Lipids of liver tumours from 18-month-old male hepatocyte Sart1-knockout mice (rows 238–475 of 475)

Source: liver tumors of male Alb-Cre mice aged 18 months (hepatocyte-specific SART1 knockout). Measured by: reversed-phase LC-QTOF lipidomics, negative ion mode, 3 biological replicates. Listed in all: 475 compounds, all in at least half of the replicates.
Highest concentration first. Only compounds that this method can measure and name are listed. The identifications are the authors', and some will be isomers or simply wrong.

• PE 16:1_22:6
• PA 16:0_18:2
• PS P-18:0_20:4
• PE 18:0_22:3
• PS 19:0_22:6
• PI 16:1_20:4
• PC 18:2_24:0
• FA 22:1
• PS 40:9
• PE 42:5
• PE 18:2_22:1
• FAHFA 22:6_22:3
• PE P-20:0_22:6
• HexCer 18:1;O2/23:0
• DMPE 14:0_16:0
• PE 18:3_22:6
• Cer 18:1;O2/18:0
• PS 20:4_20:4
• PE 18:0_24:4
• PG 18:1_20:2
• Cer 18:1;O2/25:0
• PG 16:0_16:1
• PE 17:0_18:1
• DGGA 16:0_18:2
• PE O-40:9
• PE O-16:0_18:2
• LPI 20:3
• PA 18:1_18:1
• PG 20:5_22:6
• PI 18:0_20:2
• PG 20:1_22:6
• PE 18:2_19:0
• OxPC 16:0_22:5
• PG 18:3_22:6
• ST 28:1;O;S
• PI 16:1_18:2
• PE 18:1_22:1
• Cer 18:0;O2/22:0
• PI 18:1_20:3;O
• PG 38:5
• Cer 18:0;O2/24:0
• PI 38:2
• Cer 18:0;O2/23:0
• PA 16:0_20:4
• FAHFA 18:1_18:0
• PI 18:0_20:5
• PE 19:0_22:6
• PI 19:1_20:4
• PE 15:0_20:4
• PE O-18:0_20:1
• PG 18:1_20:1
• PI 15:1_20:1
• PS 20:4_22:6
• LPG 22:4
• PG 16:1_18:2
• PI 19:0_20:3
• PI 20:0_20:3
• CL 16:1_18:1_16:1_18:2
• PA 16:0_22:6
• Cer 18:0;O3/24:1
• Cer 18:1;O2/21:0
• PS P-18:0_22:5
• PE 20:0_22:6
• LPE 20:3
• PA 18:0_20:4
• LPS 20:4
• PI 17:0_20:3
• PE 18:2_20:1
• Cer 18:2;O2/25:0
• PE P-16:0_16:0
• DGGA 16:1_22:6
• PE O-20:0_16:0
• LPI 18:2
• Cer 18:2;O2/24:2
• DGGA 16:0_18:1
• PS 38:1
• PE 19:1_22:6
• Cer 18:0;O2/16:0
• PE 18:1_19:0
• LPE 20:1
• PS P-16:0_20:4
• LPA 16:0
• DMPE 18:0_22:6
• PG 18:2_18:3
• PS P-16:0_22:6
• Cer 18:0;O3/24:0
• DGGA 16:0_20:4
• PS 16:0_20:5
• FAHFA 22:5_22:3
• PI 18:2_19:0
• PE O-18:0_16:0
• DGGA 18:1_18:2
• Cer 34:2;O2
• PE 19:0_20:3
• PE 18:0_18:0
• LPS 22:6
• OxPE 16:0_22:6
• HexCer 18:1;O2/24:2
• DGGA 18:1_22:6
• LPE 16:1
• ST 29:1;O;S
• PE 15:0_22:6
• Cer 18:0;O2/24:2
• PG 16:0_18:0
• PG 20:3_22:4
• CL 18:2_18:2_18:2_18:3
• PE 14:0_22:6
• HexCer 18:1;O2/16:0
• DGGA 16:1_18:2
• Cer 18:1;O2/15:0
• Cer 18:1;O2/26:1
• PE 18:1_24:0
• HBMP 60:12
• PE 18:2_19:1
• CerP 42:2;O2
• PE 16:0_17:1
• PA 16:1_18:2
• Cer 18:0;O2/22:1
• PA 16:0_16:1
• PA 16:1_20:4
• CL 18:1_18:2_18:2_20:3
• SL 16:0;O_16:0;O
• CL 70:3
• Cer 18:0;O3/22:0
• Cer 18:2;O2/22:1
• MLCL 18:2_18:2_18:2
• LPI 17:0
• ST 28:2;O;S
• HexCer 18:1;O2/20:0
• Cer 18:2;O2/20:0
• PG 22:4_22:4
• LPE 22:3
• MLCL 18:2_18:2_18:1
• Cer 18:2;O2/26:1
• Cer 18:1;O2/26:2
• PG 17:1_22:6
• PI 20:4_20:4
• PE 18:1_22:0
• LPE 17:0
• DLCL 18:2_18:2
• PG 17:0_18:2
• HBMP 18:1_22:6_22:6
• OxPI 18:0_20:4
• HBMP 16:0_18:1_22:6
• HBMP 62:12
• PG 16:0_16:0
• PE 17:1_18:2
• PS 38:7
• PG 17:1_18:1
• LPS 18:1
• PA 14:0_18:2
• PG 18:1_18:1
• DGGA 16:0_16:1
• PG 18:2_20:0
• HexCer 18:0;O2/23:0
• Cer 18:1;O2/26:0
• LPS 16:0
• HexCer 18:1;O2/22:1
• PG 18:1_22:3
• LPI 22:4
• Cer 18:1;O2/19:0
• Cer 18:0;O2/18:0
• OxPI 38:4
• LPE 20:2
• Cer 18:0;O2/20:0
• LPE O-20:0
• PI 18:3_20:4
• Cer 36:2;O2
• Cer 18:0;O3/16:0
• LPI 19:0
• CerP 40:1;O2
• HexCer 18:0;O2/22:0
• CL 16:1_16:1_16:1_18:2
• HBMP 16:0_18:1_18:2
• PG 18:0_22:6
• HexCer 18:1;O2/25:0 or HexCer 43:1;O2
• HexCer 16:0;O2/26:1;O
• PG 16:0_17:1
• LNAPE 20:4_16:0
• HexCer 18:1;O2/21:0
• GM3 34:1;2O
• Cer 18:0;O2/21:0
• Cer 18:1;O2/17:0
• Cer 42:1;O2
• DGGA 18:2_18:3
• HexCer 18:0;O2/24:1
• PG 16:1_16:1
• Cer 42:2;O2
• Cer 58:1;O3
• Cer 18:0;O2/19:0
• Cer 18:2;O2/21:0
• Cer 60:0;O3
• HexCer 16:0;O2/26:0;O
• Cer 58:0;O3
• PI 20:0_22:6
• PG 16:1_18:3
• Cer 18:0;O3/23:0
• HexCer 18:0;O2/25:0
• HexCer 18:0;O2/24:0
• HBMP 52:1
• PG 17:1_18:2
• Cer 18:0;O2/25:0
• Cer 18:0;O2/15:0
• Cer 18:0;O3/24:2
• BMP 16:0_18:2_18:2
• PI 18:1_20:3
• PG 16:1_20:4
• LPE 20:0
• HexCer 18:1;O2/18:0
• Cer 42:0;O3
• Cer 18:0;O3/20:0
• LPI 20:0
• Cer 18:0;O2/26:1
• HexCer 18:0;O3/23:0;O
• HexCer 18:1;O2/26:1
• HexCer 18:1;O2/19:0
• Cer 40:0;O3
• Cer 18:0;O2/20:1
• Cer 44:2;O3
• HexCer 18:0;O2/24:2
• HexCer 18:0;O2/14:0
• HexCer 18:0;O2/20:0
• HexCer 18:0;O2/22:1
• Cer 44:1;O2
• Cer 38:3;O2
• Cer 34:1;O2
• Cer 18:0;O3/18:0
• Cer 18:2;O2/19:0
• Cer 18:0;O2/18:1
• Cer 18:2;O2/18:1 or Cer 18:1;O2/18:2
• Cer 18:0;O2/16:1
• HexCer 18:0;O2/18:0
• Cer 18:2;O2/17:0
• HexCer 18:1;O2/17:0
• Cer 18:0;O2/17:0
• HexCer 18:0;O2/26:0
• HexCer 18:0;O2/19:0
• HexCer 18:0;O2/26:1